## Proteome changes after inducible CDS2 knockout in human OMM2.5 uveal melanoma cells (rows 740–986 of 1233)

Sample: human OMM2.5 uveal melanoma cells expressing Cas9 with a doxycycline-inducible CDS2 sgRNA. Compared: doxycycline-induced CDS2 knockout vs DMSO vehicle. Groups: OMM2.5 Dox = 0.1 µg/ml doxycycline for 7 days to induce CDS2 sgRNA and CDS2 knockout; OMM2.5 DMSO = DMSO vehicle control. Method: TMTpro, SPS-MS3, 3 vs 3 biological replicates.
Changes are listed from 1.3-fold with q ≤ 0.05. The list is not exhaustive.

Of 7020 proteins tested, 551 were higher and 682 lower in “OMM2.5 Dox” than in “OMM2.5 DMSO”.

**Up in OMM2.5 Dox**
gene,fold_change,consistent_replicates,q
HADHA,1.4x,3/3,0.005
TSPAN10,1.4x,3/3,0.04
FCHSD1,1.4x,3/3,0.007
PLGRKT,1.4x,3/3,0.03
ATP5PO,1.4x,3/3,0.03
DCLK1,1.4x,3/3,0.01
DPP7,1.4x,3/3,0.02
TLR3,1.4x,3/3,0.005
TVP23B,1.4x,3/3,0.05
TMUB2,1.4x,3/3,0.005
SURF6,1.4x,3/3,0.006
RIDA,1.4x,3/3,0.009
RTN2,1.4x,3/3,0.008
WDR55,1.4x,3/3,0.005
MYL12B,1.4x,3/3,0.02
GOLGA2,1.4x,3/3,0.02
LMAN1,1.4x,3/3,0.02
TOR1AIP1,1.4x,3/3,0.005
GORAB,1.4x,3/3,0.01
MTIF3,1.4x,3/3,0.008
REEP6,1.4x,3/3,0.007
SDSL,1.4x,3/3,0.008
COMT,1.4x,3/3,0.01
PIP4P1,1.4x,3/3,0.01
PRDX5,1.4x,3/3,0.01
GANAB,1.4x,3/3,0.03
STX8,1.4x,3/3,0.02
SLC30A7,1.4x,3/3,0.02
LSG1,1.4x,3/3,0.009
CBR4,1.4x,3/3,0.02
PCYOX1,1.4x,3/3,0.02
VMA12,1.4x,3/3,0.01
SCFD1,1.4x,3/3,0.02
APOOL,1.4x,3/3,0.01
CKAP4,1.4x,3/3,0.04
HYOU1,1.4x,3/3,0.02
RTN3,1.4x,3/3,0.02
IDH3B,1.4x,3/3,0.02
FDX2,1.4x,3/3,0.008
MFSD8,1.4x,3/3,0.008
VMA21,1.4x,3/3,0.02
CISD2,1.4x,3/3,0.04
HADHB,1.4x,3/3,0.005
APMAP,1.4x,3/3,0.02
NUDT8,1.4x,3/3,0.01
RAB3D,1.4x,3/3,0.01
CYB5R1,1.4x,3/3,0.02
ADPGK,1.4x,3/3,0.02
LLPH,1.4x,3/3,0.03
CHTOP,1.4x,3/3,0.03
ENTPD5,1.4x,3/3,0.02
COPB1,1.4x,3/3,0.007
SPRYD7,1.4x,3/3,0.05
CRAT,1.4x,3/3,0.05
LACTB,1.4x,3/3,0.006
ACADM,1.4x,3/3,0.02
MAN2A1,1.4x,3/3,0.01
MRPL55,1.4x,3/3,0.03
MIA3,1.4x,3/3,0.02
SEC31A,1.4x,3/3,0.03
KYAT3,1.4x,3/3,0.009
SNU13,1.4x,3/3,0.02
CCDC126,1.4x,3/3,0.03
REXO2,1.4x,3/3,0.04
RRS1,1.4x,3/3,0.02
GPX8,1.4x,3/3,0.03
XPOT,1.4x,3/3,0.01
PPOX,1.4x,3/3,0.03
NSG1,1.4x,3/3,0.01
FAM114A2,1.4x,3/3,0.02
TM9SF2,1.4x,3/3,0.01
ATP6V0D1,1.4x,3/3,0.01
RPL22L1,1.4x,3/3,0.008
CTSC,1.4x,3/3,0.04
SF3B5,1.4x,3/3,0.03
ALDH1B1,1.4x,3/3,0.03
PC,1.4x,3/3,0.01
GALNT7,1.4x,3/3,0.01
AKR1A1,1.4x,3/3,0.05
SPCS2,1.4x,3/3,0.04
SYNGR2,1.4x,3/3,0.01
PNPLA4,1.4x,3/3,0.007
HMBOX1,1.4x,3/3,0.02
GGPS1,1.3x,3/3,0.02
NSA2,1.3x,3/3,0.007
EMD,1.3x,3/3,0.01
FICD,1.3x,3/3,0.02
NDUFB8,1.3x,3/3,0.02
UFSP1,1.3x,3/3,0.01
RPF2,1.3x,3/3,0.01
SEC14L2,1.3x,3/3,0.02
SSBP1,1.3x,3/3,0.04
HSD17B10,1.3x,3/3,0.01
BCAP31,1.3x,3/3,0.03
PHGDH,1.3x,3/3,0.02
ALDH4A1,1.3x,3/3,0.03
PGM3,1.3x,3/3,0.05
EIF2AK3,1.3x,3/3,0.03
GOLGA5,1.3x,3/3,0.01
LIMA1,1.3x,3/3,0.02
CLCN3,1.3x,3/3,0.02
SEC63,1.3x,3/3,0.03
SEC22B,1.3x,3/3,0.05
GALC,1.3x,3/3,0.04
PRKG1,1.3x,3/3,0.05
MINPP1,1.3x,3/3,0.01
AK3,1.3x,3/3,0.007
RDH11,1.3x,3/3,0.007
TTC39B,1.3x,3/3,0.01
TALDO1,1.3x,3/3,0.01
SLC12A9,1.3x,3/3,0.008
CNRIP1,1.3x,3/3,0.02
TARS1,1.3x,3/3,0.02
RAB21,1.3x,3/3,0.03
C11orf68,1.3x,3/3,0.03
ALDH5A1,1.3x,3/3,0.04
APLP2,1.3x,3/3,0.009
MLX,1.3x,3/3,0.02
WASHC2C,1.3x,3/3,0.03
ELMOD2,1.3x,3/3,0.02
SUPV3L1,1.3x,3/3,0.006
RABL3,1.3x,3/3,0.02
PI4K2B,1.3x,3/3,0.01
ECHS1,1.3x,3/3,0.03

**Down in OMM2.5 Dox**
gene_name,fold_change,consistent_replicates,q
ARID3B,1.5x,3/3,0.04
MEF2C,1.5x,3/3,0.009
LRRC4B,1.5x,3/3,0.009
IMPDH2,1.5x,3/3,0.03
GPI,1.5x,3/3,0.01
MBD3,1.5x,3/3,0.03
HSBP1,1.5x,3/3,0.04
NME1,1.5x,3/3,0.04
LIN54,1.5x,3/3,0.006
ANKS1A,1.5x,3/3,0.003
ITGB3,1.5x,3/3,0.007
HMCES,1.5x,3/3,0.04
MDC1,1.5x,3/3,0.03
FAM117B,1.5x,3/3,0.004
MAP3K4,1.5x,3/3,0.01
EZH2,1.5x,3/3,0.02
L3MBTL2,1.5x,3/3,0.03
CDK5RAP2,1.5x,3/3,0.004
WLS,1.5x,3/3,0.007
MAGEA6,1.5x,3/3,0.02
CCP110,1.5x,3/3,0.02
PPP1CC,1.5x,3/3,0.03
MCM5,1.5x,3/3,0.03
RB1,1.5x,3/3,0.02
FANCF,1.5x,3/3,0.04
PLIN2,1.5x,3/3,0.04
DLC1,1.5x,3/3,0.04
DYNC2I2,1.5x,3/3,0.004
MFSD9,1.5x,3/3,0.01
NSD3,1.5x,3/3,0.02
CASKIN2,1.5x,3/3,0.006
KNTC1,1.5x,3/3,0.02
MYO10,1.5x,3/3,0.007
OBI1,1.5x,3/3,0.02
MSH2,1.5x,3/3,0.01
BBX,1.5x,3/3,0.004
SLC25A29,1.5x,3/3,0.04
OAS3,1.5x,3/3,0.01
ETS1,1.5x,3/3,0.01
TUT1,1.5x,3/3,0.04
CHAC2,1.5x,3/3,0.004
IFNAR1,1.5x,3/3,0.007
PHLDA3,1.5x,3/3,0.04
TP53BP2,1.5x,3/3,0.004
USP10,1.5x,3/3,0.02
STX17,1.5x,3/3,0.003
TRIP13,1.5x,3/3,0.03
SLC25A17,1.5x,3/3,0.02
RSBN1L,1.5x,3/3,0.004
HYCC2,1.5x,3/3,0.007
RPS6KA4,1.5x,3/3,0.04
GPBP1,1.5x,3/3,0.006
USP22,1.5x,3/3,0.02
SGK3,1.5x,3/3,0.03
PEX2,1.5x,3/3,0.009
RLBP1,1.5x,3/3,0.04
GRK2,1.5x,3/3,0.007
DPYSL5,1.5x,3/3,0.01
PLEKHA8,1.5x,3/3,0.009
ADCY9,1.5x,3/3,0.05
NAV1,1.5x,3/3,0.004
EED,1.5x,3/3,0.02
GYG2,1.5x,3/3,0.02
TLK1,1.5x,3/3,0.02
TMEM94,1.5x,3/3,0.05
PLEKHF2,1.5x,3/3,0.02
WFS1,1.5x,3/3,0.02
UNG,1.5x,3/3,0.03
MIGA1,1.5x,3/3,0.02
PPP4R3B,1.5x,3/3,0.02
JAK1,1.5x,3/3,0.01
NFATC1,1.5x,3/3,0.03
PARVB,1.5x,3/3,0.01
SLC19A2,1.5x,3/3,0.008
CEP192,1.5x,3/3,0.02
TRIM32,1.5x,3/3,0.005
LUZP1,1.5x,3/3,0.01
MLPH,1.5x,3/3,0.03
SRRM1,1.5x,3/3,0.01
ZNF217,1.5x,3/3,0.005
ADD1,1.5x,3/3,0.007
MORF4L1,1.5x,3/3,0.01
ZNF24,1.5x,3/3,0.04
LAMA5,1.5x,3/3,0.02
TRMT10A,1.5x,3/3,0.008
CEP135,1.5x,3/3,0.02
MTSS1,1.5x,3/3,0.01
SKI,1.4x,3/3,0.01
PSMB9,1.4x,3/3,0.04
PDCD4,1.4x,3/3,0.04
RAF1,1.4x,3/3,0.02
ISYNA1,1.4x,3/3,0.01
ZWILCH,1.4x,3/3,0.009
ARID3A,1.4x,3/3,0.01
RFC4,1.4x,3/3,0.01
RNASEH2C,1.4x,3/3,0.03
DUT,1.4x,3/3,0.02
ZFAND5,1.4x,3/3,0.03
UBE2E3,1.4x,3/3,0.03
NKX2-1,1.4x,3/3,0.005
CEP97,1.4x,3/3,0.01
TAB2,1.4x,3/3,0.03
APPL2,1.4x,3/3,0.04
ADNP2,1.4x,3/3,0.007
RALGAPA2,1.4x,3/3,0.03
OBSL1,1.4x,3/3,0.01
TNFAIP8,1.4x,3/3,0.02
CEP76,1.4x,3/3,0.03
HMGXB3,1.4x,3/3,0.009
ZMIZ1,1.4x,3/3,0.01
DNAJC9,1.4x,3/3,0.02
CNNM2,1.4x,3/3,0.004
EME1,1.4x,3/3,0.04
CWC27,1.4x,3/3,0.02
RBM41,1.4x,3/3,0.05
GAPDH,1.4x,3/3,0.02
ZNF106,1.4x,3/3,0.03
HAUS4,1.4x,3/3,0.02
TCF12,1.4x,3/3,0.03
SHC4,1.4x,3/3,0.02
DDX25,1.4x,3/3,0.007
RBM18,1.4x,3/3,0.008
GATAD2A,1.4x,3/3,0.02